**Protein abundance in human K562 leukemia cells expressing inducible wild-type SF3B1 [1-367 of 8460]**

K562 is a chronic myeloid leukemia cell line carrying the BCR-ABL fusion. These cells carry a doxycycline-inducible transgene for wild-type SF3B1, a core component of the U2 snRNP that recognises the branch point during pre-mRNA splicing, and were induced for 7 days. They are the wild-type control for cells expressing the cancer-associated SF3B1 K700E mutant, which occurs in myelodysplastic syndromes and other myeloid disorders.

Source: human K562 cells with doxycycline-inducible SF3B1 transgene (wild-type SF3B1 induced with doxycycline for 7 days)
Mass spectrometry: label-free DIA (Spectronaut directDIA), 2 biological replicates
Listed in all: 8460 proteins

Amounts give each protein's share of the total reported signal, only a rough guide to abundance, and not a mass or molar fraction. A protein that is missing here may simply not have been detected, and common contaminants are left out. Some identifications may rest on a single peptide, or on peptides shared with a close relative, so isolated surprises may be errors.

1. H4C1; 1.8%
2. H2BC12/H2BC12L; 1.7%
3. ACTB; 1.5%
4. H1-4; 1.1%
5. H3C1; 0.92%
6. EEF1A1; 0.91%
7. ENO1; 0.86%
8. HSP90AB1; 0.73%
9. LDHA; 0.69%
10. TUBA1B; 0.68%
11. HSPA1A/HSPA1B; 0.64%
12. H2AC4/H2AC25/H2AC6; 0.63%
13. ALDOA; 0.52%
14. HSPE1; 0.43%
15. RPS27A; 0.42%
16. NPM1; 0.42%
17. PRDX1; 0.39%
18. CFL1; 0.39%
19. VIM; 0.39%
20. PKM; 0.39%
21. TUBB4B; 0.36%
22. PPIA; 0.35%
23. HNRNPA2B1; 0.34%
24. HSPA8; 0.33%
25. GAPDH; 0.32%
26. PRDX6; 0.31%
27. ATP5F1A; 0.29%
28. PFN1; 0.28%
29. RPS25; 0.28%
30. ATP5F1B; 0.26%
31. HNRNPC; 0.26%
32. CLIC1; 0.26%
33. MDH2; 0.26%
34. TRAP1; 0.25%
35. HSPD1; 0.25%
36. YWHAB; 0.24%
37. TUBB; 0.24%
38. HSP90B1; 0.23%
39. MIF; 0.23%
40. HNRNPK; 0.23%
41. RAN; 0.23%
42. HNRNPDL; 0.22%
43. PGK1; 0.22%
44. HNRNPD; 0.22%
45. HSPA5; 0.21%
46. HSP90AA1; 0.21%
47. LDHB; 0.21%
48. CCT3; 0.21%
49. RPS18; 0.2%
50. RANBP1; 0.2%
51. PDIA3; 0.2%
52. HNRNPA1; 0.2%
53. TPI1; 0.19%
54. RDX; 0.19%
55. EEF2; 0.18%
56. FSCN1; 0.18%
57. NME2; 0.18%
58. STMN1; 0.17%
59. NCL; 0.17%
60. DDX39B; 0.17%
61. ANXA1; 0.17%
62. HSPA9; 0.17%
63. KRT8; 0.16%
64. RPLP2; 0.16%
65. RPS4X; 0.16%
66. H1-5; 0.16%
67. ALDOC; 0.15%
68. EIF4A1; 0.15%
69. RPL6; 0.15%
70. RPL27A; 0.15%
71. CALR; 0.15%
72. RPS6; 0.15%
73. LGALS1; 0.15%
74. PTMA; 0.15%
75. TALDO1; 0.14%
76. RPL7; 0.14%
77. CCT8; 0.14%
78. PA2G4; 0.14%
79. PRDX2; 0.14%
80. HNRNPU; 0.14%
81. PCBP2; 0.14%
82. RPS19; 0.14%
83. RPSA; 0.14%
84. PKLR; 0.14%
85. RPS3; 0.13%
86. PTGES3; 0.13%
87. BLVRB; 0.13%
88. STIP1; 0.13%
89. FAU; 0.13%
90. PCBP1; 0.13%
91. RACK1; 0.13%
92. YWHAZ; 0.13%
93. RPS8; 0.13%
94. RPS2; 0.13%
95. RPL4; 0.13%
96. RPS14; 0.13%
97. EIF5A; 0.12%
98. GSTP1; 0.12%
99. RPS3A; 0.12%
100. GART; 0.12%
101. RPS5; 0.12%
102. TXN; 0.12%
103. CALM1/CALM2/CALM3; 0.12%
104. RPL12; 0.12%
105. RPL18; 0.12%
106. SET; 0.12%
107. S100A11; 0.12%
108. H1-2; 0.12%
109. NFKB2; 0.12%
110. RPL30; 0.12%
111. ANP32A; 0.12%
112. KRT18; 0.12%
113. SNRPD3; 0.12%
114. TPM4; 0.12%
115. CCT7; 0.12%
116. DDX5; 0.12%
117. RPS9; 0.12%
118. RPL13; 0.12%
119. HNRNPM; 0.12%
120. CKB; 0.12%
121. CYCS; 0.11%
122. RPL23; 0.11%
123. RPL11; 0.11%
124. UBE2L3; 0.11%
125. SLC25A5; 0.11%
126. CCT4; 0.11%
127. RPL22; 0.11%
128. GPI; 0.11%
129. RPLP0; 0.11%
130. RPL7A; 0.11%
131. ANXA2; 0.11%
132. MSN; 0.11%
133. EEF1G; 0.11%
134. HNRNPA3; 0.11%
135. EFTUD2; 0.11%
136. RPS20; 0.11%
137. SRSF3; 0.11%
138. PARK7; 0.11%
139. RPL23A; 0.1%
140. LRRC59; 0.1%
141. CCT5; 0.1%
142. RPL31; 0.1%
143. TCP1; 0.1%
144. OAT; 0.1%
145. PDIA6; 0.1%
146. RBMX; 0.1%
147. TUFM; 0.1%
148. LCP1; 0.1%
149. CCT6A; 0.1%
150. TMSB4X; 0.1%
151. ENO2; 0.099%
152. POLA1; 0.099%
153. PPIB; 0.099%
154. TAGLN2; 0.098%
155. CLTC; 0.098%
156. ACTN1; 0.098%
157. RPS13; 0.097%
158. RPS16; 0.097%
159. MDH1; 0.097%
160. RPS15A; 0.097%
161. LMNA; 0.094%
162. RPL28; 0.094%
163. RPL35; 0.094%
164. GSTO1; 0.094%
165. RPL35A; 0.094%
166. ST13; 0.093%
167. RPL8; 0.093%
168. RPL15; 0.093%
169. PABPC1; 0.093%
170. VDAC2; 0.093%
171. LRPPRC; 0.093%
172. SSB; 0.093%
173. SUB1; 0.09%
174. DHX9; 0.09%
175. SOD1; 0.09%
176. SRSF1; 0.089%
177. GDI2; 0.089%
178. PEBP1; 0.089%
179. HNRNPH1; 0.088%
180. RPS28; 0.087%
181. CANX; 0.087%
182. CMBL; 0.086%
183. UBE2N; 0.085%
184. AHNAK; 0.085%
185. PHB1; 0.084%
186. SRSF2; 0.084%
187. RPL19; 0.083%
188. RPS12; 0.083%
189. YWHAG; 0.082%
190. P4HB; 0.082%
191. HINT1; 0.082%
192. RPS11; 0.082%
193. TKT; 0.082%
194. SFPQ; 0.082%
195. PAICS; 0.082%
196. PARP1; 0.081%
197. HSPA4; 0.081%
198. RPL10A; 0.081%
199. ACTN4; 0.081%
200. LMNB2; 0.08%
201. SLC25A3; 0.08%
202. HSPB1; 0.08%
203. SERPINH1; 0.079%
204. RPL10; 0.079%
205. SEPTIN9; 0.079%
206. RPL34; 0.079%
207. DDX21; 0.079%
208. ANP32B; 0.078%
209. RPS26; 0.077%
210. CCT2; 0.077%
211. SND1; 0.076%
212. DUT; 0.075%
213. PGAM1; 0.075%
214. KHSRP; 0.075%
215. EEF1D; 0.075%
216. VARS1; 0.074%
217. CAP1; 0.074%
218. RPS10; 0.073%
219. RPL27; 0.073%
220. AHCY; 0.073%
221. RPL18A; 0.073%
222. HNRNPR; 0.073%
223. C1QBP; 0.072%
224. SUMO2; 0.072%
225. RPL36; 0.072%
226. PRMT5; 0.071%
227. FUS; 0.071%
228. CS; 0.071%
229. TUBA3C/TUBA3D; 0.071%
230. PIK3AP1; 0.07%
231. RPL3; 0.07%
232. TXNDC5; 0.07%
233. RPL13A; 0.07%
234. ILF2; 0.07%
235. CAPZA1; 0.069%
236. PRDX3; 0.069%
237. UBA1; 0.069%
238. NONO; 0.068%
239. PRKDC; 0.068%
240. KNL1; 0.068%
241. ARF1; 0.068%
242. EEF1B2; 0.068%
243. RPL17; 0.067%
244. HNRNPF; 0.067%
245. IMPDH2; 0.067%
246. NUDC; 0.066%
247. RPS21; 0.066%
248. ATP5PO; 0.066%
249. HNRNPL; 0.065%
250. NAP1L1; 0.065%
251. AK2; 0.065%
252. SSBP1; 0.065%
253. PSMA1; 0.065%
254. ANXA5; 0.065%
255. SRSF7; 0.065%
256. PSMA5; 0.065%
257. TARS1; 0.065%
258. SNRPD2; 0.065%
259. KPNB1; 0.065%
260. VCP; 0.064%
261. PDIA4; 0.064%
262. FBL; 0.064%
263. NASP; 0.063%
264. PLEC; 0.063%
265. VDAC1; 0.063%
266. PGP; 0.063%
267. SF3B1; 0.063%
268. RPS7; 0.063%
269. RAB1B; 0.063%
270. PSMA6; 0.063%
271. DARS1; 0.063%
272. HMGA1; 0.063%
273. EIF2S1; 0.062%
274. PSAP; 0.062%
275. AARS1; 0.062%
276. BLVRA; 0.062%
277. RPL26; 0.062%
278. CKAP5; 0.062%
279. TBCA; 0.062%
280. RPL24; 0.061%
281. ATP5MG; 0.061%
282. EIF2S3; 0.061%
283. COX5A; 0.061%
284. CRKL; 0.061%
285. PTBP3; 0.06%
286. GANAB; 0.06%
287. ATP5PD; 0.06%
288. RBBP4; 0.059%
289. PRDX5; 0.059%
290. FH; 0.059%
291. FUBP1; 0.058%
292. FKBP4; 0.058%
293. RSL1D1; 0.058%
294. ETFB; 0.058%
295. ATP5F1C; 0.058%
296. ELAVL1; 0.058%
297. KPNA2; 0.058%
298. MTHFD1; 0.057%
299. VAPA; 0.057%
300. RUVBL2; 0.057%
301. RPL29; 0.057%
302. PHB2; 0.057%
303. H2AZ1/H2AZ2; 0.057%
304. PPA1; 0.057%
305. FLNA; 0.057%
306. KRT19; 0.056%
307. DDX17; 0.056%
308. GSR; 0.056%
309. NME1; 0.056%
310. ANXA7; 0.056%
311. SMC4; 0.056%
312. XRCC5; 0.055%
313. PDCD6IP; 0.055%
314. EZR; 0.055%
315. XRCC6; 0.055%
316. PGD; 0.055%
317. HADHA; 0.054%
318. UBE2V2; 0.054%
319. TMPO; 0.054%
320. SRSF6; 0.054%
321. EIF4B; 0.053%
322. PHGDH; 0.053%
323. PSMA4; 0.053%
324. YBX1; 0.053%
325. PSMA7; 0.053%
326. ACTA2/ACTG2; 0.052%
327. ELOB; 0.052%
328. APRT; 0.052%
329. UBE2V1; 0.052%
330. SNRPB; 0.052%
331. YWHAE; 0.052%
332. CDK1; 0.052%
333. NAMPT; 0.051%
334. ANXA11; 0.051%
335. EIF3B; 0.051%
336. MAPK1; 0.051%
337. DDX3X; 0.05%
338. TRIM28; 0.05%
339. PSMB6; 0.05%
340. SRM; 0.05%
341. TLN1; 0.05%
342. PRMT1; 0.05%
343. RPL9; 0.05%
344. PRPF19; 0.05%
345. H2BC17; 0.05%
346. SARS1; 0.05%
347. H3-7; 0.05%
348. RCC2; 0.05%
349. LRRK1; 0.05%
350. SRP9; 0.05%
351. IARS1; 0.049%
352. CCAR2; 0.049%
353. RUVBL1; 0.049%
354. GARS1; 0.049%
355. BANF1; 0.049%
356. SNU13; 0.049%
357. SRSF11; 0.049%
358. H1-3; 0.049%
359. CALU; 0.049%
360. RAC1; 0.049%
361. CLTA; 0.049%
362. ILF3; 0.049%
363. PSMB1; 0.049%
364. SNRNP70; 0.048%
365. ATP5PB; 0.048%
366. VAT1; 0.048%
367. ERH; 0.048%

Core histones, actin and translation elongation factor 1-alpha lead the list, as expected for whole proliferating cells. Glycolytic enzymes (enolase, lactate dehydrogenase A, aldolase A, pyruvate kinase, GAPDH, phosphoglycerate kinase) and chaperones of the HSP90, HSP70 and chaperonin families are also among the most abundant, which fits a fast-growing leukemia line. Several hnRNP splicing-associated RNA-binding proteins rank high as well.